**Phosphorylation sites in E13.5 mouse embryonic hearts of the Dp1Tyb Down syndrome model with three versus two copies of Dyrk1a**

Dp1Tyb mice carry a duplicated segment of mouse chromosome 16 that matches human chromosome 21, so their embryos develop heart septation defects like those in Down syndrome. One of the duplicated genes encodes DYRK1A, a serine/threonine kinase. Removing one Dyrk1a copy in this model (Dp1Tyb Dyrk1a+/+/-) rescues the heart defects. Hearts from E13.5 embryos of both genotypes were compared after phosphopeptide enrichment, so differences can reflect direct or indirect DYRK1A activity.

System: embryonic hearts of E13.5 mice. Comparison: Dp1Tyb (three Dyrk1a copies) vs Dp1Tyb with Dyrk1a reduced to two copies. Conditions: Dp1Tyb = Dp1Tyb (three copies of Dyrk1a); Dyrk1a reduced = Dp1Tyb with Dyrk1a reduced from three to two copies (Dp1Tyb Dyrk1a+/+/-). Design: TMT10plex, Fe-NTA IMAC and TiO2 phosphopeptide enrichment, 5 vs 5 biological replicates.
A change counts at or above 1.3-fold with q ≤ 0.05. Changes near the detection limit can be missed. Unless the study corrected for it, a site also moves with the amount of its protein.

Of 7845 phosphorylation sites compared, 57 were higher and 36 lower in “Dp1Tyb” than in “Dyrk1a reduced”.

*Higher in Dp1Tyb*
- Nppa S127 – Natriuretic peptides A [P05125]; 2.6x, 5/5 agree, q=0.03
- Nppa S128 – Natriuretic peptides A [P05125]; 2.3x, 5/5 agree, q=0.02
- Tagln2 S163 – Transgelin-2 [Q9WVA4]; 1.8x, 5/5 agree, q=0.03
- Tnni3 Y27 – Troponin I, cardiac muscle [P48787]; 1.8x, 5/5 agree, q=0.03
- Ppp1r12b T836 – Protein phosphatase 1 regulatory subunit [Q8BG95]; 1.8x, 5/5 agree, q=0.03
- Sptbn1 T2158 – Spectrin beta chain, non-erythrocytic 1 [Q62261]; 1.7x, 5/5 agree, q=0.001
- Vim S419 – Vimentin [P20152]; 1.7x, 5/5 agree, q=0.02
- Fam117b S120 – Protein FAM117B [Q3U3E2]; 1.7x, 5/5 agree, q=0.005
- Ube2m S88 – NEDD8-conjugating enzyme Ubc12 [F6YXS3]; 1.7x, 5/5 agree, q=0.02
- Serbp1 S74 – Plasminogen activator inhibitor 1 RNA-binding protein [Q9CY58]; 1.7x, 5/5 agree, q=0.02
- Dst S3065 – Dystonin [Q91ZU6]; 1.7x, 5/5 agree, q=0.02
- Pakap S365 – A-kinase anchor protein 2 [B1AWV2]; 1.6x, 5/5 agree, q=0.02
- Fam117b S268 – Protein FAM117B [Q3U3E2]; 1.6x, 5/5 agree, q=0.003
- Dyrk1a S529 – Dual specificity tyrosine-phosphorylation-regulated kinase 1A [Q61214]; 1.6x, 5/5 agree, q=0.008
- Fam114a1 S262 – Protein Noxp20 [Q9D281]; 1.6x, 5/5 agree, q=0.007
- Fry S1991 – Protein furry homolog [E9Q8I9]; 1.6x, 5/5 agree, q=0.03
- Fam114a1 S264 – Protein Noxp20 [Q9D281]; 1.6x, 5/5 agree, q=0.02
- Dock7 T460 – Dedicator of cytokinesis protein 7 [Q8R1A4]; 1.5x, 5/5 agree, q=0.03
- Akap12 S1462 – A-kinase anchor protein 12 [Q9WTQ5]; 1.5x, 5/5 agree, q=0.03
- Vps26b S311 – Vacuolar protein sorting-associated protein 26B [Q8C0E2]; 1.5x, 5/5 agree, q=0.02
- Ssh3 S38 – Protein phosphatase Slingshot homolog 3 [Q8K330]; 1.5x, 5/5 agree, q=0.03
- Ppp1r12b S833 – Protein phosphatase 1 regulatory subunit [Q8BG95]; 1.5x, 5/5 agree, q=0.02
- Vim S438 – Vimentin [P20152]; 1.5x, 5/5 agree, q=0.009
- Clcn7 S9 – Chloride channel protein [O70496]; 1.5x, 5/5 agree, q=0.02
- Fam117b S88 – Protein FAM117B [Q3U3E2]; 1.5x, 5/5 agree, q=0.02
- Prrc2c S2630 – Protein PRRC2C [D3Z7M2]; 1.5x, 5/5 agree, q=0.02
- Hnrnpa0 S84 – Heterogeneous nuclear ribonucleoprotein A0 [Q9CX86]; 1.5x, 5/5 agree, q=0.002
- Vim S420 – Vimentin [P20152]; 1.5x, 5/5 agree, q=0.02
- U2surp S67 – U2 snRNP-associated SURP motif-containing protein [Q6NV83]; 1.4x, 5/5 agree, q=0.001
- Iqsec1 S398 – IQ motif and SEC7 domain-containing protein 1 [Q8R0S2]; 1.4x, 5/5 agree, q=0.02
- Ap3d1 S784 – AP-3 complex subunit delta-1 [O54774]; 1.4x, 5/5 agree, q=0.03
- Prkd1 S916 – Serine/threonine-protein kinase D1 [Q62101]; 1.4x, 5/5 agree, q=0.04
- Hnrnpu S26 – Heterogeneous nuclear ribonucleoprotein U [Q8VEK3]; 1.4x, 5/5 agree, q=0.02
- Svil S666 – Supervillin [Q8K4L3]; 1.4x, 5/5 agree, q=0.03
- Htt S1841 – Huntingtin [P42859]; 1.4x, 5/5 agree, q=0.04
- Lpp S610 – Lipoma-preferred partner homolog [Q8BFW7]; 1.4x, 5/5 agree, q=0.03
- Mycbp2 S2916 – E3 ubiquitin-protein ligase MYCBP2 [Q7TPH6]; 1.4x, 5/5 agree, q=0.04
- Arfip1 T135 – Arfaptin-1 [G5E8V9]; 1.4x, 5/5 agree, q=0.04
- Svil T671 – Supervillin [Q8K4L3]; 1.4x, 5/5 agree, q=0.03
- Dock7 S1382 – Dedicator of cytokinesis protein 7 [Q8R1A4]; 1.4x, 5/5 agree, q=0.03
- Pacs2 S387 – Phosphofurin acidic cluster sorting protein 2 [Q3V3Q7]; 1.4x, 5/5 agree, q=0.03
- Xrn1 S1328 – 5'-3' exoribonuclease 1 [P97789]; 1.4x, 5/5 agree, q=0.03
- Bad S170 – Bcl2-associated agonist of cell death [Q61337]; 1.4x, 5/5 agree, q=0.01
- Nexn S371 – Nexilin [Q7TPW1]; 1.4x, 5/5 agree, q=0.03
- Psmd3 S6 – 26S proteasome non-ATPase regulatory subunit 3 [P14685]; 1.4x, 5/5 agree, q=0.02
- Acot1 S56 – Acyl-coenzyme A thioesterase 1 [O55137]; 1.4x, 5/5 agree, q=0.03
- Myo9b S1264 – Unconventional myosin-IXb [E9QKV6]; 1.4x, 5/5 agree, q=0.04
- Glcci1 S293 – Glucocorticoid-induced transcript 1 protein [Q8K3I9]; 1.4x, 5/5 agree, q=0.03
- Prrc2b S555 – Protein PRRC2B [Q7TPM1]; 1.4x, 5/5 agree, q=0.05
- Glcci1 S396 – Glucocorticoid-induced transcript 1 protein [Q8K3I9]; 1.3x, 5/5 agree, q=0.03
- Irs1 S789 – Insulin receptor substrate 1 [P35569]; 1.3x, 5/5 agree, q=0.04
- U2surp S974 – U2 snRNP-associated SURP motif-containing protein [Q6NV83]; 1.3x, 5/5 agree, q=0.05
- Osbp S383 – Oxysterol-binding protein 1 [Q3B7Z2]; 1.3x, 5/5 agree, q=0.04
- Epn1 S419 – Epsin-1 [Q80VP1]; 1.3x, 5/5 agree, q=0.02
- Map1b S1789 – Microtubule-associated protein 1B [P14873]; 1.3x, 5/5 agree, q=0.03
- Iqsec1 S415 – IQ motif and SEC7 domain-containing protein 1 [Q8R0S2]; 1.3x, 5/5 agree, q=0.03
- Dock7 S434 – Dedicator of cytokinesis protein 7 [Q8R1A4]; 1.3x, 5/5 agree, q=0.03

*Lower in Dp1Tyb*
- Hbb-y S45 – Hemoglobin subunit epsilon-Y2 [P02104]; 2x, 5/5 agree, q=0.03
- Hemgn S213 – Hemogen [Q9ERZ0]; 1.9x, 5/5 agree, q=0.03
- Popdc1 S323 – Popeye domain-containing protein 1 [Q9ES83]; 1.9x, 5/5 agree, q=0.03
- Hbb-y S50 – Hemoglobin subunit epsilon-Y2 [P02104]; 1.7x, 5/5 agree, q=0.03
- Igf2r S2471 – Cation-independent mannose-6-phosphate receptor [Q07113]; 1.7x, 5/5 agree, q=0.05
- Hba-x S2 – Hemoglobin subunit zeta [Q78PA4]; 1.7x, 5/5 agree, q=0.03
- Rps6 S236 – 40S ribosomal protein S6 [P62754]; 1.6x, 5/5 agree, q=0.03
- Fra10ac1 Y7 and/or S12 – Protein FRA10AC1 homolog [Q8BP78]; 1.6x, 5/5 agree, q=0.03
- Ensa S67 – Alpha-endosulfine [P60840]; 1.6x, 5/5 agree, q=0.03
- Ensa Y70 – Alpha-endosulfine [P60840]; 1.6x, 5/5 agree, q=0.03
- Hba-x S13 – Hemoglobin subunit zeta [Q78PA4]; 1.5x, 5/5 agree, q=0.03
- Ube2h S3 – Ubiquitin-conjugating enzyme E2 H [P62257]; 1.5x, 5/5 agree, q=0.02
- Rps6 S235 – 40S ribosomal protein S6 [P62754]; 1.5x, 5/5 agree, q=0.03
- Rps6 S240 – 40S ribosomal protein S6 [P62754]; 1.5x, 5/5 agree, q=0.03
- Hbb-y S53 – Hemoglobin subunit epsilon-Y2 [P02104]; 1.5x, 5/5 agree, q=0.04
- Rps6 T241 – 40S ribosomal protein S6 [P62754]; 1.5x, 5/5 agree, q=0.03
- Iws1 T672 – Protein IWS1 homolog [Q8C1D8]; 1.5x, 5/5 agree, q=0.005
- Rnf113a2 S84 – Ring finger protein 113A2 [Q14B01]; 1.5x, 5/5 agree, q=0.001
- Hirip3 S575 – HIRA-interacting protein 3 [Q8BLH7]; 1.5x, 5/5 agree, q=0.001
- Dmtn S347 – Dematin [E9Q1G7]; 1.5x, 5/5 agree, q=0.03
- Pcdh7 S87 – Protocadherin 7 isoform 3 [Q2TJI5]; 1.4x, 5/5 agree, q=0.03
- Cbx5 S85 – Chromobox protein homolog 5 [Q61686]; 1.4x, 5/5 agree, q=0.007
- Sfr1 S140 – Swi5-dependent recombination DNA repair protein 1 homolog [Q8BP27]; 1.4x, 5/5 agree, q=0.03
- Zfand3 S124 – AN1-type zinc finger protein 3 [Q497H0]; 1.4x, 5/5 agree, q=0.02
- Hdgfl2 S450 – Hepatoma-derived growth factor-related protein 2 [Q3UMU9]; 1.4x, 5/5 agree, q=0.02
- Rnf113a2 S85 – Ring finger protein 113A2 [Q14B01]; 1.4x, 5/5 agree, q=0.002
- Ube2h S2 – Ubiquitin-conjugating enzyme E2 H [P62257]; 1.4x, 5/5 agree, q=0.03
- Acin1 S506 – Apoptotic chromatin condensation inducer in the nucleus [B8JJ88]; 1.4x, 5/5 agree, q=0.04
- Slc7a6os S299 – Probable RNA polymerase II nuclear localization protein SLC7A6OS [Q7TPE5]; 1.3x, 5/5 agree, q=0.005
- Pard3 S1172 – Partitioning defective 3 homolog [Q99NH2]; 1.3x, 5/5 agree, q=0.04
- Rpl37 S96 – Large ribosomal subunit protein eL37 [Q9D823]; 1.3x, 5/5 agree, q=0.05
- Ahnak S116 – AHNAK nucleoprotein [E9Q616]; 1.3x, 5/5 agree, q=0.03
- Shroom4 S1010 – Protein Shroom4 [Q1W617]; 1.3x, 5/5 agree, q=0.03
- Npr3 S531 – Atrial natriuretic peptide receptor 3 [P70180]; 1.3x, 5/5 agree, q=0.04
- Xrcc1 S228 – DNA repair protein XRCC1 [Q60596]; 1.3x, 5/5 agree, q=0.03
- 8030462N17Rik S145 – Arkadia (RNF111) N-terminal like PKA signaling regulator 2N [Q0VAW6]; 1.3x, 5/5 agree, q=0.03

A DYRK1A serine site (S529) is higher with three copies, as expected for more active kinase that autophosphorylates. Several ribosomal protein S6 sites that are targeted by S6 kinases (S235, S236, S240, T241) are lower, while vimentin, FAM117B and PPP1R12B sites are higher. Sites on embryonic globins and hemogen are also lower, which may partly reflect how much blood each heart held, and site levels here are not corrected for changes in the amount of each protein.